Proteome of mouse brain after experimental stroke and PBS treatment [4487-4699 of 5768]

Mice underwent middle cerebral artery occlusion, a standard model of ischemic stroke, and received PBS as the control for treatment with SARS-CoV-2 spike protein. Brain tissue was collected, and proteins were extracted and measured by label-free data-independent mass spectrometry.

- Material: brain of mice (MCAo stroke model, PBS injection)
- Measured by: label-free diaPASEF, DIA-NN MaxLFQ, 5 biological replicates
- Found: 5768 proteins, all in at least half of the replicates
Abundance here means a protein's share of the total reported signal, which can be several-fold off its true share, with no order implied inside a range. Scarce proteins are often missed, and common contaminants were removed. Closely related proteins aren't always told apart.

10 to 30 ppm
- Acetoacetyl-CoA synthetase (Aacs)
- Phospholipid-transporting ATPase ABCA1 (Abca1)
- ABC-type oligopeptide transporter ABCB9 (Abcb9)
- Alpha/beta hydrolase domain-containing protein 17B (Abhd17b)
- Adhesion G-protein coupled receptor G1 (Adgrg1)
- Arf-GAP with GTPase, ANK repeat and PH domain-containing protein 1 (Agap1)
- Ferroptosis suppressor protein 1 (Aifm2)
- A kinase (PRKA) anchor protein 6 (Akap6)
- Probable RNA/DNA demethylase ALKBH6 (Alkbh6)
- Anaphase-promoting complex subunit 5 (Anapc5)
- Anoctamin-10 (Ano10)
- AP1AR (Ap1ar)
- AP-3 complex subunit mu-1 (Ap3m1)
- Rho guanine nucleotide exchange factor 25 (Arhgef25)
- Armadillo repeat-containing X-linked protein 3 (Armcx3)
- Asporin (Aspn)
- Cysteine protease ATG4B (Atg4b)
- Autophagy protein 5 (Atg5)
- Ataxin-2 (Atxn2)
- Lipid droplet-regulating VLDL assembly factor AUP1 (Aup1)
- Beta-1,4-glucuronyltransferase 1 (B4gat1)
- B-cell receptor-associated protein 29 (Bcap29)
- Bridge-like lipid transfer protein family member 2 (Bltp2)
- Complement C1q subcomponent subunit B (C1qb)
- Complement C1q-like protein 3 (C1ql3)
- Calcium-binding protein 1 (Cabp1)
- Voltage-dependent T-type calcium channel subunit alpha (Cacna1i)
- Voltage-dependent L-type calcium channel subunit beta-2 (Cacnb2)
- Calmodulin-lysine N-methyltransferase (Camkmt)
- Coiled-coil domain-containing protein 186 (Ccdc186)
- Cerebral cavernous malformations protein 2 homolog (Ccm2)
- Cadherin-9 (Cdh9)
- Cyclin-dependent kinase 12 (Cdk12)
- Phosphatidate cytidylyltransferase 1 (Cds1)
- Chloride channel CLIC-like protein 1 (Clcc1)
- Metal transporter CNNM4 (Cnnm4)
- Conserved oligomeric Golgi complex subunit 4 (Cog4)
- Complement component receptor 1-like protein (Cr1l)
- CUB and Sushi multiple domains 2 (Csmd2)
- RNA polymerase II subunit A C-terminal domain phosphatase (Ctdp1)
- Cytochrome P450 CYP2J9 (Cyp2j9)
- ATP-dependent RNA helicase DDX18 (Ddx18)
- ATP-dependent RNA helicase DDX25 (Ddx25)
- DENN domain-containing protein 2A (Dennd2a)
- DENN domain-containing protein 5B (Dennd5b)
- Deoxyhypusine synthase (Dhps)
- Short-chain dehydrogenase/reductase 3 (Dhrs3)
- Protein dispatched homolog 2 (Disp2)
- DnaJ homolog subfamily B member 12 (Dnajb12)
- DnaJ homolog subfamily C member 10 (Dnajc10)
- DnaJ homolog subfamily C member 2 (Dnajc2)
- DNA (cytosine-5)-methyltransferase 1 (Dnmt1)
- Dedicator of cytokinesis protein 5 (Dock5)
- Dolichol-phosphate mannosyltransferase subunit 3 (Dpm3)
- Dystrophin-related protein 2 (Drp2)
- Segment polarity protein dishevelled homolog DVL-1 (Dvl1)
- Cytoplasmic dynein 2 heavy chain 1 (Dync2h1)
- 3-beta-hydroxysteroid-Delta(8),Delta(7)-isomerase (Ebp)
- Eukaryotic translation initiation factor 6 (Eif6)
- Protein ELFN1 (Elfn1)
- Uridylate-specific endoribonuclease (Endou)
- Transcription and mRNA export factor ENY2 (Eny2)
- Epidermal growth factor receptor kinase substrate 8-like protein 2 (Eps8l2)
- Exonuclease 3'-5' domain-containing protein 2 (Exd2)
- Coagulation factor XIII A chain (F13a1)
- Constitutive coactivator of peroxisome proliferator-activated receptor gamma (Fam120b)
- Fibulin-1 (Fbln1)
- F-box/LRR-repeat protein 15 (Fbxl15)
- F-box and WD-40 domain protein 17 (Fbxw17)
- Ferredoxin-2, mitochondrial (Fdx2)
- FERRY endosomal RAB5 effector complex subunit 3 (Ferry3)
- Polyphosphoinositide phosphatase (Fig4)
- Peptidyl-prolyl cis-trans isomerase FKBP1B (Fkbp1b)
- Leucine-rich repeat transmembrane protein FLRT3 (Flrt3)
- FAD-dependent oxidoreductase domain-containing protein 1 (Foxred1)
- FERM and PDZ domain-containing protein 4 (Frmpd4)
- Gem-associated protein 6 (Gemin6)
- GDNF family receptor alpha-1 (Gfra1)
- Glutaredoxin-related protein 5, mitochondrial (Glrx5)
- Cytokine-like nuclear factor N-PAC (Glyr1)
- Golgin subfamily A member 5 (Golga5)
- Vesicle transport protein GOT1B (Golt1b)
- Glypican-5 (Gpc5)
- G-protein coupled receptor-associated sorting protein 1 (Gprasp1)
- Glutamate receptor ionotropic, delta-1 (Grid1)
- G protein-coupled receptor kinase 6 (Grk6)
- Glutathione S-transferase kappa 1 (Gstk1)
- General transcription factor IIF subunit 2 (Gtf2f2)
- H1 histone family, member X (H1f10)
- Alpha-L-iduronidase (Idua)
- Integrator complex subunit 5 (Ints5)
- Importin-13 (Ipo13)
- Isochorismatase domain-containing protein 2B (Isoc2b)
- Inter-alpha-trypsin inhibitor heavy chain H1 (Itih1)
- Inositol 1,4,5-trisphosphate-gated calcium channel ITPR2 (Itpr2)
- KN motif and ankyrin repeat domain-containing protein 4 (Kank4)
- Voltage-gated potassium channel KCNC4 (Kcnc4)
- Lysine-specific histone demethylase 1A (Kdm1a)
- Kin of IRRE-like protein 3 (Kirrel3)
- Importin subunit alpha-7 (Kpna6)
- Phospholysine phosphohistidine inorganic pyrophosphate phosphatase (Lhpp)
- LIM domain and actin-binding protein 1 (Lima1)
- Leucine-rich repeat-containing protein 20 (Lrrc20)
- Lysosomal-trafficking regulator (Lyst)
- Alpha-mannosidase 2x (Man2a2)
- Mitogen-activated protein kinase kinase kinase 10 (Map3k10)
- Mitogen-activated protein kinase kinase kinase kinase 4 (Map4k4)
- MAP7 domain-containing protein 2 (Map7d2)
- Mitogen-activated protein kinase 9 (Mapk9)
- Membrane-bound glycerophospholipid O-acyltransferase 2 (Mboat2)
- Magnesium-dependent phosphatase 1 (Mdp1)
- Mediator of RNA polymerase II transcription subunit 4 (Med4)
- Multiple epidermal growth factor-like domains protein 8 (Megf8)
- Mitofusin-1 (Mfn1)
- Transport and Golgi organization protein 1 homolog (Mia3)
- Mitoguardin 1 (Miga1)
- Membrane protein MLC1 (Mlc1)
- Molybdenum cofactor biosynthesis protein 1 (Mocs1)
- Mpv17-like protein (Mpv17l)
- Double-strand break repair protein MRE11 (Mre11)
- Large ribosomal subunit protein bL12m (Mrpl12)
- Mitochondrial ribosome-associated GTPase 1 (Mtg1)
- Nicotinate phosphoribosyltransferase (Naprt)
- N-terminal EF-hand calcium-binding protein 3 (Necab3)
- Negative elongation factor D (Nelfcd)
- Sialidase-4 (Neu4)
- Peptide-N(4)-(N-acetyl-beta-glucosaminyl)asparagine amidase (Ngly1)
- Carboxyl-terminal PDZ ligand of neuronal nitric oxide synthase protein (Nos1ap)
- Ribosyldihydronicotinamide dehydrogenase [quinone] (Nqo2)
- Cytosolic Fe-S cluster assembly factor NUBP2 (Nubp2)
- FMR1-interacting protein NUFIP2 (Nufip2)
- Nuclear pore complex protein Nup133 (Nup133)
- Nuclear pore complex protein Nup214 (Nup214)
- Oxysterol-binding protein-related protein 9 (Osbpl9)
- Otoferlin (Otof)
- OTU domain-containing protein 4 (Otud4)
- Prolyl 4-hydroxylase subunit alpha-1 (P4ha1)
- PAX3- and PAX7-binding protein 1 (Paxbp1)
- PDZ and LIM domain protein 1 (Pdlim1)
- Phosphatase and actin regulator 4 (Phactr4)
- PHD finger-like domain-containing protein 5A (Phf5a)
- GPI-anchor transamidase (Pigk)
- Phosphatidylinositol 4-phosphate 3-kinase C2 domain-containing subunit alpha (Pik3c2a)
- 1-phosphatidylinositol 4,5-bisphosphate phosphodiesterase beta-3 (Plcb3)
- Pleckstrin homology domain-containing family A member 6 (Plekha6)
- Pleckstrin homology domain-containing family A member 7 (Plekha7)
- Plasminogen receptor (KT) (Plgrkt)
- Plasmolipin (Pllp)
- DNA-directed RNA polymerases I and III subunit RPAC1 (Polr1c)
- Apoptosis-stimulating of p53 protein 1 (Ppp1r13b)
- Protein phosphatase 1 regulatory subunit 3F (Ppp1r3f)
- Phosphatidylserine synthase 1 (Ptdss1)
- Protein C1orf43 homolog (Q8R092)
- Ras-related protein Rab-30 (Rab30)
- Rap guanine nucleotide exchange factor 3 (Rapgef3)
- Ribonucleoprotein PTB-binding 1 (Raver1)
- RNA-binding protein 12B-B (Rbm12b2/Rbm12b1)
- REST corepressor 1 (Rcor1)
- Large ribosomal subunit protein eL36 (Rpl36)
- Ribonucleoside-diphosphate reductase subunit M2 B (Rrm2b)
- U3 small nucleolar RNA-interacting protein 2 (Rrp9)
- Protein S100-A10 (S100a10)
- Protein S100-A16 (S100a16)
- N-terminal kinase-like protein (Scyl1)
- SEC14-like protein 1 (Sec14l1)
- Sentrin-specific protease 2 (Senp2)
- Serpin B8 (Serpinb8)
- Seizure protein 6 (Sez6)
- Small glutamine-rich tetratricopeptide repeat-containing protein beta (Sgtb)
- SH3 domain-binding glutamic acid-rich-like protein 2 (Sh3bgrl2)
- SHC-transforming protein 3 (Shc3)
- Protein shisa-6 (Shisa6)
- Superkiller complex protein 8 (Skic8)
- Urea transporter 1 (Slc14a1)
- SLIT and NTRK-like protein 4 (Slitrk4)
- Essential MCU regulator, mitochondrial (Smdt1)
- Cyclic GMP-AMP phosphodiesterase SMPDL3A (Smpdl3a)
- Synaptosomal-associated protein 23 (Snap23)
- Sorting nexin-9 (Snx9)
- Ankyrin repeat domain-containing protein SOWAHA (Sowaha)
- Striated muscle-specific serine/threonine-protein kinase (Speg)
- SPRY domain containing 3 (Spryd3)
- SPRY domain-containing protein 7 (Spryd7)
- Metalloreductase STEAP3 (Steap3)
- SUN domain-containing protein 2 (Sun2)
- Surfeit locus protein 4 (Surf4)
- Synaptic vesicle glycoprotein 2C (Sv2c)
- Synemin (Synm)
- Protein TANC1 (Tanc1)
- TBC1 domain family member 1 (Tbc1d1)
- F-box-like/WD repeat-containing protein TBL1X (Tbl1x)
- TRPM8 channel-associated factor 1 (Tcaf1)
- Transcription factor 20 (Tcf20)
- Dimethyladenosine transferase 1, mitochondrial (Tfb1m)
- Mitochondrial import inner membrane translocase subunit Tim8 B (Timm8b)
- Tensin-2 (Tns2)
- Torsin-1A-interacting protein 2 (Tor1aip2)
- Trafficking protein particle complex subunit 12 (Trappc12)
- Trafficking protein particle complex subunit 2-like protein (Trappc2l)
- Activating signal cointegrator 1 (Trip4)
- TELO2-interacting protein 1 homolog (Tti1)
- Ubiquitin-conjugating enzyme E2 R2 (Ube2r2)
- Ubiquilin-2 (Ubqln2)
- E3 ubiquitin-protein ligase UBR2 (Ubr2)
- Netrin receptor UNC5D (Unc5d)
- WASH complex subunit 1 (Washc1)
- WD repeat and FYVE domain-containing protein 2 (Wdfy2)
- WD repeat-containing protein 18 (Wdr18)
- GATOR2 complex protein WDR59 (Wdr59)
- tRNA (34-2'-O)-methyltransferase regulator WDR6 (Wdr6)
- Solute carrier family 53 member 1 (Xpr1)
- Zinc finger CCHC domain-containing protein 18 (Zcchc18)
- AN1-type zinc finger protein 1 (Zfand1)